# Hmgn5 High mobility group nucleosome-binding domain-containing protein 5, Rattus norvegicus [B4F777]

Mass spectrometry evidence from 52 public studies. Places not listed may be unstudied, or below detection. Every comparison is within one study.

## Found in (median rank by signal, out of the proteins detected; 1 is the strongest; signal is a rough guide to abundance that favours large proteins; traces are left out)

- cultured neuronal cells	#120 of 6300 (1 study)
- INS-1 832/13 cells	#190 of 3200 (1 study)
- INS-1 cells	#540 of 5000 (1 study)
- ependymal cells	#280 of 1100 (1 study)
- PC12 cells	#500 of 3600 (3 studies, 150 to 620)
- neurointermediate lobe of pituitary	#790 of 7800 (1 study)
- lung	#880 of 5100 (3 studies, 860 to 930)
- cardiomyocytes	#920 of 5500 (1 study)
- retina	#330 of 690 (1 study)
- spleen	#660 of 2600 (1 study)
- Sertoli cells	#900 of 4400 (1 study)
- testis	#750 of 3000 (4 studies, 690 to 1500)
- primitive heart tube	#1400 of 7100 (1 study)
- INS-1E cells	#1400 of 6300 (2 studies, 1100 to 1700)
- heart primordium	#1500 of 7200 (1 study)
- submandibular gland	#1200 of 4700 (1 study)
- bone marrow mesenchymal stromal cells	#1700 of 7300 (1 study)
- right atrium	#1600 of 5700 (1 study)
- kidney	#1600 of 5100 (5 studies, 1100 to 2000)
- left atrium	#1800 of 5600 (1 study)
- skeletal muscle	#1400 of 3400 (1 study)
- glomerulus	#1900 of 6200 (1 study)
- atrial cardiomyocytes	#1700 of 4400 (1 study)
- liver	#1500 of 3500 (10 studies, middle half 1100 to 1900)
- cerebellum molecular layer	#1900 of 5100 (1 study)
- lateral septum	#1700 of 3800 (1 study)
- colon	#1200 of 1800 (1 study)
- kidney tubules	#2200 of 5900 (1 study)
- right ventricle	#2600 of 5300 (1 study)
- left ventricle	#2600 of 5400 (1 study)
- heart	#2300 of 4100 (6 studies, 620 to 2900)
- cerebellar white matter	#2600 of 4900 (1 study)
- astrocytes	#2400 of 3700 (1 study)
- NR8383 cells	#3100 of 6000 (1 study)
- R28 cells	#2600 of 4200 (1 study)
- cortical neurons	#2900 of 4700 (1 study)
- spinal cord	#3300 of 6000 (2 studies, 2500 to 4100)
- medial amygdala	#2900 of 4500 (1 study)
- hippocampus	#4000 of 8500 (2 studies, 2600 to 5400)

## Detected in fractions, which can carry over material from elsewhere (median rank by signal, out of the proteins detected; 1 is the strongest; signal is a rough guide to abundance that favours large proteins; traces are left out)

- cultured neuronal cells, culture medium	#220 of 2900 (1 study)
- INS-1E cells, membranes	#610 of 9300 (1 study)
- INS-1E cells, cytoplasm	#980 of 6800 (1 study)
- PC12 cells, culture medium	#560 of 1900 (1 study)
- INS-1E cells, nucleus	#2600 of 9300 (1 study)

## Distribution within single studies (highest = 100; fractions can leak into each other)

- right atrium 100, left atrium 85, right ventricle 34, left ventricle 30
- testis 100, liver 88, spleen 84, lung 53, down to skeletal muscle 7
- testis 100, lung 83, kidney 42, skeletal muscle 39
- fractions of INS-1E cells: membranes 100, cytoplasm 72, whole 29, nucleus 15

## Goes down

- bronchopulmonary dysplasia model with vehicle vs sham, in lungs of neonatal rats: 1.7× (n=6)

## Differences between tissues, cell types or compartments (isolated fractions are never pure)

- defect callus with scaffold vs contralateral bone, diabetic rats, 21 days, in femoral bone tissue of rats: 2.4× higher (n=4)
- cytoplasm vs total lysate, in Rattus norvegicus INS-1E cells: 1.9× higher (n=3)
- membrane fraction vs total lysate, in Rattus norvegicus INS-1E cells: 2.9× higher (n=3)
- nucleus vs total lysate, in Rattus norvegicus INS-1E cells: 1.9× lower (n=3)
- left atrium vs left ventricle, in heart tissue of rats: 2.3× higher (n=3)
- liver vs brain, in Rattus norvegicus: 9.5× higher (n=8, technical repeats)
- lung vs kidney, in Rattus norvegicus: 1.8× higher (n=4)
- right atrium vs right ventricle, in heart tissue of rats: 2.5× higher (n=3)
- testis vs liver, both fresh frozen, in Rattus norvegicus: 1.9× higher (n=4)
- testis vs kidney, in Rattus norvegicus: 2.4× higher (n=4)
- testis vs liver, in Rattus norvegicus: 1.5× higher (n=3)